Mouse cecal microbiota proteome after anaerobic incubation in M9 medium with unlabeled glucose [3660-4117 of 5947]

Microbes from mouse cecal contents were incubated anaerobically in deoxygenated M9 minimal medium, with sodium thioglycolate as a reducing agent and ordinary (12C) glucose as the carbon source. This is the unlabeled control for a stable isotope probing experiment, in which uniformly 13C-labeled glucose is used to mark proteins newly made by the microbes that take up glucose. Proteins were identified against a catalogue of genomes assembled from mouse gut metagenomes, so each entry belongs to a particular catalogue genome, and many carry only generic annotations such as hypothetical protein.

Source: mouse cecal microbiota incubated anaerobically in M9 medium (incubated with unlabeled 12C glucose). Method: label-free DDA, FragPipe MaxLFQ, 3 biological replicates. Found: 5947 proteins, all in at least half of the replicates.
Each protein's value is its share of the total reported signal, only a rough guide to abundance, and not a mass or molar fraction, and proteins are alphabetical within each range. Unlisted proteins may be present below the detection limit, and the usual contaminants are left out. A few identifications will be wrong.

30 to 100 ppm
- Actc1 (Actin, alpha cardiac muscle 1)
- Atp1b1 (Sodium/potassium-transporting ATPase subunit beta-1)
- Atp5f1a (ATP synthase F(1) complex subunit alpha, mitochondrial)
- Cuzd1 (CUB and zona pellucida-like domain-containing protein 1)
- Itln1 (Intelectin-1a)
- MGYG000321702_00550 (TonB-dependent receptor SusC)
- MGYG000321743_02233 (DNA-directed RNA polymerase subunit beta)
- MGYG000321752_00721 (DNA-directed RNA polymerase subunit beta')
- MGYG000321761_01790 (30S ribosomal protein S15)
- MGYG000321797_00971 (O-acetyl-L-homoserine sulfhydrylase)
- MGYG000321807_02824 (putative protein YehL)
- MGYG000321810_02763 (30S ribosomal protein S7)
- MGYG000321831_01549 (Pyruvate:ferredoxin oxidoreductase)
- MGYG000321839_01859 (hypothetical protein)
- MGYG000321848_03396 (Lactaldehyde reductase)
- MGYG000321863_00666 (Inositol 2-dehydrogenase/D-chiro-inositol 3-dehydrogenase)
- MGYG000321863_00969 (hypothetical protein)
- MGYG000321863_01407 (Pyrophosphate--fructose 6-phosphate 1-phosphotransferase)
- MGYG000321863_02677 (Triosephosphate isomerase)
- MGYG000321864_02062 (Multiple sugar-binding periplasmic protein SbpA)
- MGYG000321866_01324 (NAD-specific glutamate dehydrogenase)
- MGYG000321874_02141 (30S ribosomal protein S2)
- MGYG000321897_00821 (ATP-dependent Clp protease proteolytic subunit)
- MGYG000321900_00846 (Ferredoxin--NADP reductase)
- MGYG000321916_00302 (hypothetical protein)
- MGYG000321939_00484 (50S ribosomal protein L6)
- MGYG000321949_05636 (Lactose-binding protein)
- MGYG000322108_03395 (50S ribosomal protein L2)
- MGYG000322128_00096 (Transaldolase)
- MGYG000322143_01603 (Reverse rubrerythrin-2)
- MGYG000322172_02055 (50S ribosomal protein L11)
- MGYG000322177_00917 (Translation initiation factor IF-2)
- MGYG000322178_00172 (Uracil phosphoribosyltransferase)
- MGYG000322238_02203 (Hydroxypyruvate reductase)
- MGYG000322286_01876 (hypothetical protein)
- MGYG000322305_01949 (Propionyl-CoA carboxylase beta chain)
- MGYG000322426_03122 (Protein YhgF)
- MGYG000322432_01305 (Acryloyl-CoA reductase electron transfer subunit beta)
- MGYG000322458_01440 (Dihydroorotate dehydrogenase B (NAD(+)), electron transfer subunit)
- MGYG000322470_01486 (hypothetical protein)
- MGYG000322522_00699 (Alanine--tRNA ligase)
- MGYG000322611_01191 (Adenine phosphoribosyltransferase)
- MGYG000322627_00146 (Adenylosuccinate synthetase)
- MGYG000322682_01593 (30S ribosomal protein S7)
- MGYG000322709_00403 (putative FAD-linked oxidoreductase)
- MGYG000322764_00960 (Inosine-5'-monophosphate dehydrogenase)
- MGYG000322765_01358 (50S ribosomal protein L17)
- MGYG000322785_02487 (Membrane lipoprotein TpN32)
- MGYG000322801_02596 (hypothetical protein)
- MGYG000322830_01329 (Glycine reductase complex component B subunit gamma)
- MGYG000322877_01794 (Elongation factor G)
- MGYG000322916_03608 (Fructose-bisphosphate aldolase)
- MGYG000322925_01030 (Reverse rubrerythrin-1)
- MGYG000322929_00592 (Cell shape-determining protein Mbl)
- MGYG000322929_01441 (ATP-dependent 6-phosphofructokinase)
- MGYG000322932_02869 (50S ribosomal protein L13)
- MGYG000322973_02173 (Protein RecA)
- MGYG000323017_01690 (DNA-directed RNA polymerase subunit beta')
- MGYG000323075_01784 (Phosphoenolpyruvate carboxykinase (ATP))
- MGYG000323086_03121 (2-dehydro-3-deoxyphosphooctonate aldolase)
- MGYG000323144_00302 (hypothetical protein)
- MGYG000323175_01802 (PTS system mannose-specific EIID component)
- MGYG000323188_01521 (Glycogen phosphorylase)
- MGYG000323189_01571 (Fructose-bisphosphate aldolase)
- MGYG000323191_02960 (Peptide chain release factor 3)
- MGYG000323203_01066 (Enolase)
- MGYG000323262_00515 (Phosphoenolpyruvate carboxykinase (ATP))
- MGYG000323272_00724 (Uronate isomerase)
- MGYG000323283_00628 (Methionine--tRNA ligase)
- MGYG000323288_00005 (Lactaldehyde reductase)
- MGYG000323307_02515 (30S ribosomal protein S7)
- MGYG000323323_00941 (Glutamate mutase sigma subunit)
- MGYG000323369_00943 (Phosphoserine aminotransferase)
- MGYG000323491_01193 (2-isopropylmalate synthase)
- MGYG000323528_00326 (Glyceraldehyde-3-phosphate dehydrogenase A)
- MGYG000323577_02333 (Aldehyde-alcohol dehydrogenase)
- MGYG000323721_00653 (3-isopropylmalate dehydratase large subunit)
- MGYG000323745_00751 (Elongation factor G)
- MGYG000323842_01424 (hypothetical protein)
- MGYG000323872_01332 (V-type sodium ATPase subunit K)
- MGYG000323896_00897 (Propanediol utilization protein PduA)
- MGYG000323968_00548 (Protein translocase subunit SecDF)
- MGYG000324073_00042 (O-acetylserine sulfhydrylase)
- MGYG000324077_01307 (Autoinducer 2-binding protein LsrB)
- MGYG000324143_00090 (V-type sodium ATPase catalytic subunit A)
- MGYG000324186_01845 (30S ribosomal protein S7)
- MGYG000324204_01578 (3-oxoacyl-[acyl-carrier-protein] synthase 2)
- MGYG000324229_00772 (60 kDa chaperonin)
- MGYG000324259_00505 (hypothetical protein)
- MGYG000324288_02322 (Phosphoenolpyruvate carboxykinase (ATP))
- MGYG000324300_02495 (Fructosamine deglycase FrlB)
- MGYG000324500_01939 (50S ribosomal protein L23)
- MGYG000324586_03184 (hypothetical protein)
- MGYG000324667_01144 (5-methyltetrahydrofolate:corrinoid/iron-sulfur protein co-methyltransferase)
- MGYG000324687_01792 (Flagellar biosynthesis protein FlhA)
- MGYG000324807_01426 (50S ribosomal protein L4)
- MGYG000324807_02406 (50S ribosomal protein L20)
- MGYG000324807_03870 (Triosephosphate isomerase)
- MGYG000324810_01719 (Aldehyde-alcohol dehydrogenase)
- MGYG000324849_01558 (30S ribosomal protein S6)
- MGYG000324886_00577 (Glutamine--tRNA ligase)
- MGYG000324944_00719 (hypothetical protein)
- MGYG000324979_01433 (Phosphate acetyltransferase)
- MGYG000325004_00361 (hypothetical protein)
- MGYG000325108_00491 (CTP synthase)
- MGYG000325108_00553 (Fe(3+)-citrate-binding protein YfmC)
- MGYG000325108_01533 (hypothetical protein)
- MGYG000325182_00248 (hypothetical protein)
- MGYG000325194_00215 (Fumarate hydratase class I, aerobic)
- MGYG000325200_02658 (30S ribosomal protein S8)
- MGYG000325224_01506 (hypothetical protein)
- MGYG000325225_00279 (hypothetical protein)
- MGYG000325310_00160 (Corrinoid adenosyltransferase)
- MGYG000325310_00195 (Tryptophan synthase beta chain)
- MGYG000325310_00424 (Deoxyribose-phosphate aldolase)
- MGYG000325310_00536 (Translation initiation factor IF-3)
- MGYG000325310_00666 (Branched-chain-amino-acid aminotransferase)
- MGYG000325310_01059 (Phosphoenolpyruvate carboxykinase (ATP))
- MGYG000325338_00111 (Phosphoenolpyruvate carboxykinase (ATP))
- MGYG000325338_00326 (Caffeyl-CoA reductase-Etf complex subunit CarE)
- MGYG000325351_01827 (Glucose-6-phosphate isomerase)
- MGYG000325380_01474 (Propionyl-CoA carboxylase beta chain)
- MGYG000325442_01326 (50S ribosomal protein L28)
- MGYG000325442_01872 (Polyribonucleotide nucleotidyltransferase)
- MGYG000325442_02007 (Ferredoxin-dependent glutamate synthase 1)
- MGYG000325473_00560 (50S ribosomal protein L10)
- MGYG000325475_01053 (Beta-galactosidase)
- MGYG000325503_01498 (RNA polymerase-binding transcription factor DksA)
- MGYG000325507_00281 (hypothetical protein)
- MGYG000325552_00196 (Fused isobutyryl-CoA mutase)
- MGYG000325558_01190 (Elongation factor Ts)
- MGYG000325582_00190 (Tol-Pal system protein TolQ)
- MGYG000325648_01142 (Glucose-6-phosphate isomerase)
- MGYG000325661_00333 (L-arabinose transport system permease protein AraQ)
- MGYG000325666_00481 (Elongation factor G 2)
- MGYG000325666_01248 (Threonine--tRNA ligase)
- MGYG000325666_01853 (Bifunctional purine biosynthesis protein PurH)
- MGYG000325706_00945 (Glutamate synthase)
- MGYG000325717_01809 (Enolase)
- MGYG000325727_00169 (Alternate 30S ribosomal protein S14)
- MGYG000325760_01468 (L-arabinose isomerase)
- MGYG000325765_00641 (hypothetical protein)
- MGYG000325780_00250 (hypothetical protein)
- MGYG000325848_02449 (Na(+)-translocating ferredoxin:NAD(+) oxidoreductase complex subunit D)
- MGYG000325970_01934 (Elongation factor G)
- MGYG000326012_01548 (hypothetical protein)
- MGYG000326073_02164 (Acetyl-coenzyme A carboxylase carboxyl transferase subunit beta, chloroplastic)
- MGYG000326218_00594 (50S ribosomal protein L18)
- MGYG000326266_00427 (Elongation factor P)
- MGYG000326321_00539 (Protein RecA)
- MGYG000326448_00019 (Phosphate acetyltransferase)
- MGYG000326532_03390 (50S ribosomal protein L10)
- MGYG000326549_00086 (DNA-directed RNA polymerase subunit beta)
- MGYG000326623_00401 (Putative lipoprotein YerB)
- MGYG000326752_01881 (Oleate hydratase)
- MGYG000326778_01384 (Carbamoyl-phosphate synthase large chain)
- MGYG000326816_01377 (30S ribosomal protein S7)
- MGYG000326834_00122 (NADP-dependent malic enzyme)
- MGYG000326834_01911 (2-dehydro-3-deoxyphosphooctonate aldolase)
- MGYG000326946_01998 (Oxalyl-CoA decarboxylase)
- MGYG000326946_02440 (Dihydroxy-acid dehydratase)
- MGYG000326952_00319 (Translation initiation factor IF-2)
- MGYG000327003_00673 (30S ribosomal protein S13)
- MGYG000327019_00171 (hypothetical protein)
- MGYG000327181_02914 (50S ribosomal protein L16)
- MGYG000327186_00871 (Ketol-acid reductoisomerase (NAD(+)))
- MGYG000327261_02600 (hypothetical protein)
- MGYG000327294_02366
- MGYG000327375_00195 (Galactokinase)
- MGYG000327386_00880 (hypothetical protein)
- MGYG000327386_02213 (Amidophosphoribosyltransferase)
- MGYG000327453_02704 (Elongation factor G)
- MGYG000327466_00026 (50S ribosomal protein L23)
- MGYG000327472_00228 (DNA-directed RNA polymerase subunit beta')
- MGYG000327870_03313 (Cytidylate kinase)
- MGYG000327950_01400 (Phosphoenolpyruvate carboxykinase (ATP))
- MGYG000327980_01652 (Elongation factor Ts)
- MGYG000328029_01689 (Endonuclease MutS2)
- MGYG000328037_02470 (putative 6-phospho-beta-glucosidase)
- MGYG000328053_00744 (50S ribosomal protein L14)
- MGYG000328063_01778 (Elongation factor G)
- MGYG000328454_00301 (Putative septation protein SpoVG)
- MGYG000328454_02396 (Leucine--tRNA ligase)
- MGYG000328577_00524 (hypothetical protein)
- MGYG000328587_01018 (50S ribosomal protein L2)
- MGYG000328589_02488 (Pyruvate, phosphate dikinase)
- MGYG000328656_00424 (Chemotaxis protein CheV)
- MGYG000328745_01372 (Phosphoglycerate kinase)
- MGYG000328957_01253 (Aspartate carbamoyltransferase)
- MGYG000329214_00930 (Na(+)-translocating ferredoxin:NAD(+) oxidoreductase complex subunit D)
- MGYG000329373_00546 (50S ribosomal protein L5)
- MGYG000329378_00689 (Vegetative protein 296)
- MGYG000329473_01691 (hypothetical protein)
- MGYG000329717_04436 (5-methyltetrahydropteroyltriglutamate--homocysteine methyltransferase)
- MGYG000329828_01963 (30S ribosomal protein S10)
- MGYG000329857_02633 (Mannonate dehydratase)
- MGYG000329937_00708 (D-galactose-binding periplasmic protein)
- MGYG000330157_02195 (Mannonate dehydratase)
- MGYG000330180_00461 (Na(+)-translocating ferredoxin:NAD(+) oxidoreductase complex subunit C)
- MGYG000330314_02383 (50S ribosomal protein L19)
- MGYG000330352_01285 (hypothetical protein)
- MGYG000330416_00807 (Gamma-glutamyl phosphate reductase)
- MGYG000330613_00428 (UDP-N-acetylmuramoyl-tripeptide--D-alanyl-D-alanine ligase)
- MGYG000330629_01105 (ATP synthase subunit beta)
- MGYG000330780_00181 (Diaminopimelate decarboxylase)
- MGYG000330875_03136 (Ion-translocating oxidoreductase complex subunit B)
- MGYG000331113_01135 (hypothetical protein)
- MGYG000331201_00424 (Carbamate kinase 1)
- MGYG000331355_01737 (ATP-dependent 6-phosphofructokinase)
- MGYG000331373_00959 (Transcription termination/antitermination protein NusA)
- MGYG000331458_00920 (ATP phosphoribosyltransferase)
- MGYG000331831_01103 (PTS system glucose-specific EIICBA component)
- MGYG000331866_01141 (Cyclic-di-AMP phosphodiesterase PgpH)
- MGYG000331866_01273 (Adenosylmethionine-8-amino-7-oxononanoate aminotransferase)
- MGYG000332220_00293 (N5-carboxyaminoimidazole ribonucleotide mutase)
- MGYG000332227_00885 (hypothetical protein)
- MGYG000332227_01406 (Ribonuclease J 2)
- MGYG000332296_00198 (hypothetical protein)
- MGYG000332631_00200 (DNA topoisomerase 4 subunit A)
- MGYG000332631_02957 (Uridine phosphorylase)
- MGYG000333047_01773 (hypothetical protein)
- MGYG000333649_00470 (Phosphoribosylformylglycinamidine synthase)
- MGYG000334005_00540 (DNA-binding protein HU 1)
- MGYG000334525_00188 (hypothetical protein)
- MGYG000335316_00281 (hypothetical protein)
- MGYG000335537_00247 (Triosephosphate isomerase)
- MGYG000335935_01939 (Methenyltetrahydrofolate cyclohydrolase)
- MGYG000336404_01515 (Protein LemA)
- MGYG000336678_00996 (Ribosomal protein S12 methylthiotransferase RimO)
- MGYG000336701_00140 (Bifunctional F420 biosynthesis protein FbiB)
- MGYG000336701_00782 (Arginine--tRNA ligase)
- MGYG000336755_01662 (GDP-L-fucose synthase)
- MGYG000336906_00972 (hypothetical protein)
- MGYG000337254_03026 (Glutathione import ATP-binding protein GsiA)
- MGYG000337415_01237 (Efflux pump membrane transporter BepE)
- MGYG000337508_01271 (Beta-barrel assembly-enhancing protease)
- MGYG000337862_02058 (30S ribosomal protein S5)
- MGYG000338613_01477 (5,10-methylenetetrahydrofolate reductase)
- MGYG000338658_00848 (Xylulose-5-phosphate phosphoketolase)
- MGYG000338871_00433 (3-isopropylmalate dehydrogenase)
- MGYG000340313_03630 (hypothetical protein)
- MGYG000340714_01933 (V-type proton ATPase subunit E)
- MGYG000340800_01245 (hypothetical protein)
- MGYG000340834_01002 (Protein RecA)
- MGYG000340895_01313 (hypothetical protein)
- MGYG000340994_01912 (hypothetical protein)
- MGYG000341001_01049 (hypothetical protein)
- MGYG000341174_00542 (Glucokinase)
- MGYG000341420_01200 (hypothetical protein)
- MGYG000341577_02827 (Alanine--tRNA ligase)
- MGYG000341847_00243 (hypothetical protein)
- MGYG000342024_00194 (Multiple sugar-binding protein)
- MGYG000342122_01949 (hypothetical protein)
- MGYG000342602_01242 (hypothetical protein)
- MGYG000343033_01250 (Phosphoribosylformylglycinamidine synthase)
- MGYG000343167_00387 (L-arabinose isomerase)
- MGYG000343285_00432 (hypothetical protein)
- MGYG000343495_01877 (hypothetical protein)
- MGYG000343557_00459 (hypothetical protein)
- MGYG000343557_01751 (Adenylosuccinate lyase)
- MGYG000343584_00326 (Short-chain-enoyl-CoA hydratase)
- MGYG000343908_02367 (DNA mismatch repair protein MutL)
- MGYG000344000_01448 (hypothetical protein)
- MGYG000344241_01871 (Uronate isomerase)
- MGYG000344416_00763 (Phosphoenolpyruvate carboxykinase (ATP))
- MGYG000344680_00203 (30S ribosomal protein S9)
- MGYG000344937_01680 (50S ribosomal protein L4)
- MGYG000344949_01873 (Phosphoglucosamine mutase)
- MGYG000345500_02023 (hypothetical protein)
- MGYG000345538_00990 (Glutamine--tRNA ligase)
- MGYG000345599_02132 (Glucose-1-phosphate adenylyltransferase)
- MGYG000346000_01861 (hypothetical protein)
- MGYG000346268_00172 (Elongation factor Tu)
- MGYG000346352_01781 (hypothetical protein)
- MGYG000346396_00092 (hypothetical protein)
- MGYG000346396_02479 (hypothetical protein)
- MGYG000346461_01766 (Triosephosphate isomerase)
- MGYG000346774_01192 (hypothetical protein)
- MGYG000348328_01633 (30S ribosomal protein S3)
- MGYG000349595_00907 (Glycerol kinase)
- MGYG000349595_01589 (Beta-galactosidase)
- MGYG000350259_01551 (hypothetical protein)
- MGYG000350310_00395 (tRNA uridine 5-carboxymethylaminomethyl modification enzyme MnmG)
- MGYG000350310_01221 (L-aspartate oxidase)
- MGYG000350566_00890 (50S ribosomal protein L10)
- MGYG000351404_01350 (hypothetical protein)
- MGYG000351438_00546 (50S ribosomal protein L23)
- MGYG000351476_02160 (Long-chain-fatty-acid--CoA ligase FadD15)
- MGYG000351746_00287 (Polyribonucleotide nucleotidyltransferase)
- MGYG000351863_01444 (Glycine reductase complex component B subunit gamma)
- MGYG000352107_01490 (putative FAD-linked oxidoreductase)
- MGYG000352156_01935 (hypothetical protein)
- MGYG000352298_01631 (hypothetical protein)
- MGYG000353386_03372 (hypothetical protein)
- MGYG000353870_00604 (Protein GrpE)
- MGYG000354062_03096 (Chemotaxis protein CheY)
- MGYG000354815_01651 (hypothetical protein)
- MGYG000354895_00841 (Phosphoenolpyruvate carboxykinase (ATP))
- MGYG000355484_00901 (Carbamoyl-phosphate synthase large chain)
- MGYG000355487_00645 (Lactose-binding protein)
- MGYG000355650_02019 (Phosphate acyltransferase)
- MGYG000356465_01887 (hypothetical protein)
- MGYG000356703_00727 (Purine nucleoside phosphorylase 1)
- MGYG000357678_00443 (Chaperone protein ClpB 1)
- MGYG000358775_02582 (50S ribosomal protein L5)
- MGYG000358934_00898 (hypothetical protein)
- MGYG000358934_01791 (1-deoxy-D-xylulose 5-phosphate reductoisomerase)
- MGYG000359493_01072 (Phosphate acetyltransferase)
- MGYG000359493_02256 (Chemotaxis protein PomA)
- MGYG000359993_00878 (putative glucosamine-6-phosphate deaminase 2)
- MGYG000360411_00936 (NAD-dependent malic enzyme)
- MGYG000360614_00385 (hypothetical protein)
- MGYG000360614_02190 (Alanine--tRNA ligase)
- MGYG000362242_00021 (hypothetical protein)
- MGYG000362393_02008 (4-hydroxy-3-methylbut-2-en-1-yl diphosphate synthase (flavodoxin))
- MGYG000363073_00525 (Galactitol 1-phosphate 5-dehydrogenase)
- MGYG000363111_02287 (hypothetical protein)
- MGYG000363181_00288 (Putative N-acetylmannosamine-6-phosphate 2-epimerase)
- MGYG000363677_02815 (30S ribosomal protein S5)
- MGYG000364521_02786 (hypothetical protein)
- MGYG000365004_00317 (ATP synthase subunit beta)
- MGYG000365651_01012 (Fumarate reductase flavoprotein subunit)
- MGYG000366085_01038 (L-ribulose-5-phosphate 4-epimerase UlaF)
- MGYG000366388_02399 (Leu/Ile/Val-binding protein)
- MGYG000367048_01579 (30S ribosomal protein S5)
- MGYG000367548_02011 (DNA topoisomerase 1)
- MGYG000367628_03278 (Polyribonucleotide nucleotidyltransferase)
- MGYG000368006_00428 (hypothetical protein)
- MGYG000368306_00449 (50S ribosomal protein L18)
- MGYG000368514_00461 (Glucose-1-phosphate adenylyltransferase)
- MGYG000368631_00485 (Ribosome hibernation promoting factor)
- MGYG000369002_00264 (Ion-translocating oxidoreductase complex subunit B)
- MGYG000369062_02136 (Heme-binding protein A)
- MGYG000369289_00474 (Beta-hexosaminidase)
- MGYG000369289_02338 (DNA-directed RNA polymerase subunit beta')
- MGYG000369632_00574 (putative protein)
- MGYG000369737_00976 (Membrane-bound lytic murein transglycosylase F)
- MGYG000370303_00972 (Uridine kinase)
- MGYG000370397_00107 (UDP-N-acetylglucosamine--N-acetylmuramyl-(pentapeptide) pyrophosphoryl-undecaprenol N-acetylglucosamine transferase)
- MGYG000370856_01384 (D-galactose-binding periplasmic protein)
- MGYG000370975_01314 (50S ribosomal protein L3)
- MGYG000371058_00276 (50S ribosomal protein L3)
- MGYG000371648_00319 (O-acetylserine sulfhydrylase)
- MGYG000371651_00958 (Penicillin-binding protein 1A)
- MGYG000372409_01194 (Elongation factor Ts)
- MGYG000372661_01613 (hypothetical protein)
- MGYG000372663_00543 (Phosphatidylserine decarboxylase proenzyme 2)
- MGYG000372663_02133 (23S rRNA (uracil-C(5))-methyltransferase RlmCD)
- MGYG000373329_00081 (FKBP-type 22 kDa peptidyl-prolyl cis-trans isomerase)
- MGYG000374319_00785 (hypothetical protein)
- MGYG000374319_01305 (Acetylglutamate kinase)
- MGYG000374319_01616 (Caffeate CoA-transferase)
- MGYG000374595_02220 (hypothetical protein)
- MGYG000375169_02465 (Ferredoxin-dependent glutamate synthase 1)
- MGYG000375932_01156 (3-oxoacyl-[acyl-carrier-protein] synthase 2)
- MGYG000376332_00690 (Glutaconate CoA-transferase subunit B)
- MGYG000376570_02244 (D-galactose-binding periplasmic protein)
- MGYG000377305_01578 (hypothetical protein)
- MGYG000378259_00659 (hypothetical protein)
- MGYG000378312_02440 (Elongation factor Tu)
- MGYG000378595_00396 (hypothetical protein)
- MGYG000379558_00261 (hypothetical protein)
- MGYG000379898_01749 (Dihydroorotate dehydrogenase B (NAD(+)), electron transfer subunit)
- MGYG000380147_02172 (N-acetyl-gamma-glutamyl-phosphate reductase)
- MGYG000380251_01529 (Branched-chain-amino-acid aminotransferase)
- MGYG000380424_00600 (hypothetical protein)
- MGYG000380719_01329 (hypothetical protein)
- MGYG000380719_01812 (Ornithine carbamoyltransferase)
- MGYG000381496_00533 (Phosphoserine aminotransferase)
- MGYG000381553_00678 (50S ribosomal protein L18)
- MGYG000382492_03292 (hypothetical protein)
- MGYG000382601_01744 (2-iminoacetate synthase)
- MGYG000383892_00738 (hypothetical protein)
- MGYG000383892_01454 (Zinc-dependent sulfurtransferase SufU)
- MGYG000383892_01780 (DNA polymerase I)
- MGYG000383929_00635 (ATP-dependent 6-phosphofructokinase 2)
- MGYG000384245_00099 (Acyl-CoA dehydrogenase, short-chain specific)
- MGYG000385589_03278 (Orotate phosphoribosyltransferase)
- MGYG000385947_00334 (Cell division protein FtsA)
- MGYG000385947_00834 (hypothetical protein)
- MGYG000385947_01172 (Carbamoyl-phosphate synthase small chain)
- MGYG000385947_01893 (UDP-N-acetylmuramoylalanine--D-glutamate ligase)
- MGYG000386695_01227 (hypothetical protein)
- MGYG000386729_01056 (Multidrug resistance protein MdtB)
- MGYG000388490_01527 (hypothetical protein)
- MGYG000388570_01132 (Lactose transport system permease protein LacF)
- MGYG000390442_01541 (4-hydroxy-tetrahydrodipicolinate synthase)
- MGYG000390496_00620 (Oligosaccharides import ATP-binding protein MsmX)
- MGYG000390868_03422 (TonB-dependent receptor SusC)
- MGYG000391221_00334 (Large-conductance mechanosensitive channel)
- MGYG000391512_02192 (hypothetical protein)
- MGYG000391766_03683 (hypothetical protein)
- MGYG000392860_00693 (hypothetical protein)
- MGYG000393584_02050 (hypothetical protein)
- MGYG000393627_01868 (hypothetical protein)
- MGYG000393755_00847 (Propanediol dehydratase small subunit)
- MGYG000393847_00946 (Propanediol utilization protein PduA)
- MGYG000393969_01324 (Protein YghO)
- MGYG000395055_00710 (Lipoprotein LipO)
- MGYG000395590_02322 (Fructose-bisphosphate aldolase)
- MGYG000397001_02796 (N-acetylglucosamine-6-phosphate deacetylase)
- MGYG000398633_03494 (hypothetical protein)
- MGYG000400478_02259 (UDP-N-acetylmuramoyl-tripeptide--D-alanyl-D-alanine ligase)
- MGYG000400880_00916 (hypothetical protein)
- MGYG000401572_00887 (hypothetical protein)
- MGYG000402126_01271 (60 kDa chaperonin)
- MGYG000402134_01393 (Acyl-CoA dehydrogenase)
- MGYG000402959_02861 (hypothetical protein)
- MGYG000403002_02823 (ABC transporter arginine-binding protein 1)
- MGYG000403826_00929 (D-arabitol-phosphate dehydrogenase)
- MGYG000403891_00681 (Oligopeptide-binding protein OppA)
- MGYG000404041_02170 (hypothetical protein)
- MGYG000404268_00577 (Thiamine-monophosphate kinase)
- MGYG000404268_01437 (Phosphomethylpyrimidine synthase)
- MGYG000405667_03257 (hypothetical protein)
- MGYG000406386_01098 (Nucleoside triphosphate pyrophosphohydrolase)
- MGYG000407622_03642 (hypothetical protein)
- MGYG000407937_01837 (Protein translocase subunit SecD)
- MGYG000409028_01788 (hypothetical protein)
- MGYG000409073_00198 (Biosynthetic peptidoglycan transglycosylase)
- MGYG000409073_00316 (hypothetical protein)
- MGYG000409530_02568 (Long-chain-fatty-acid--CoA ligase)
- MGYG000409672_01044 (N-acetylglucosamine-6-phosphate deacetylase)
- MGYG000409681_00882 (hypothetical protein)
- MGYG000409946_00026 (hypothetical protein)
- MGYG000410215_02202 (Carbon monoxide dehydrogenase/acetyl-CoA synthase subunit alpha)
- MGYG000410787_02191 (Inosine-5'-monophosphate dehydrogenase)
- MGYG000410806_00591 (Elongation factor G)
- MGYG000412147_00923 (hypothetical protein)
- MGYG000412188_01895 (NADP-specific glutamate dehydrogenase)
- MGYG000413709_02729 (hypothetical protein)
- MGYG000414365_02655 (TonB-dependent receptor P3)
- MGYG000415049_01582 (hypothetical protein)
- MGYG000416104_00482 (Fumarate reductase iron-sulfur subunit)
- MGYG000417414_04510 (Valine--tRNA ligase)
- MGYG000423737_02314 (Periplasmic alpha-galactoside-binding protein)
- MGYG000423755_00320 (Glutamate--tRNA ligase)
- MGYG000424980_01404 (Aspartate--tRNA ligase)
- MGYG000425123_00107 (hypothetical protein)
- MGYG000425189_00512 (Glycine reductase complex component B subunits alpha and beta)
- MGYG000425378_00719 (Inner membrane protein YqiK)
- MGYG000425792_00761 (Chaperone protein DnaK)
- MGYG000426780_00561 (2,3-bisphosphoglycerate-dependent phosphoglycerate mutase)
- MGYG000427018_01092 (O-acetylserine sulfhydrylase)
- MGYG000429347_01429 (Fumarate hydratase class I, aerobic)
- MGYG000430084_01363 (hypothetical protein)
- MGYG000430327_00229 (hypothetical protein)
- MGYG000430611_01801 (Xylose isomerase)
- MGYG000430700_01234 (Aspartate ammonia-lyase)
- MGYG000431277_00440 (Carbohydrate diacid regulator)
- MGYG000431277_02259 (hypothetical protein)
- MGYG000431465_01872 (Apulose-4-phosphate transketolase subunit B)
- MGYG000431719_00349 (30S ribosomal protein S5)
- MGYG000433091_02708 (Phosphoenolpyruvate carboxykinase (ATP))
- MGYG000433782_00190 (10 kDa chaperonin)
- MGYG000434364_02030 (Imidazole glycerol phosphate synthase subunit HisH)
- Mtco2 (Cytochrome c oxidase subunit 2)
- Pnlip (Pancreatic triacylglycerol lipase)